Protein phosphatase 2 scaffold subunit Aalpha (PPP2R1A) in Macaca fascicularis [A0A2K5TSS1]

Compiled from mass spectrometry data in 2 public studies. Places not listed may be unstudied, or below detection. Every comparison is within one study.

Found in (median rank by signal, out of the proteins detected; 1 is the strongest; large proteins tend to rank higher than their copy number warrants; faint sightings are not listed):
cerebral cortex  rank 120 of 5300 (1 study)
spinal cord  rank 170 of 5200 (1 study)

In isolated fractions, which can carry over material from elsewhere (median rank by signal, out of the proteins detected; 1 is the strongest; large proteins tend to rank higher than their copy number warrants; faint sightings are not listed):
cerebral cortex, synaptosomes  rank 270 of 7900 (1 study)